**P35496 (Major seminal plasma glycoprotein PSP-II) in Sus scrofa**

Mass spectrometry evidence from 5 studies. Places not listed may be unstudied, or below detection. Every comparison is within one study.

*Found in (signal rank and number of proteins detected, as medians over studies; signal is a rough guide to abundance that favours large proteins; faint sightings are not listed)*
- sperm [no. 44 of 1800 (1 study)]
- sperm [no. 80 of 1700 (1 study)]

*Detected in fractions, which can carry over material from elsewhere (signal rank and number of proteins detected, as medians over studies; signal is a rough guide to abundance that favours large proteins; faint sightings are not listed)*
- seminal plasma, extracellular vesicles [no. 2 of 1200 (3 studies, 2 to 32)]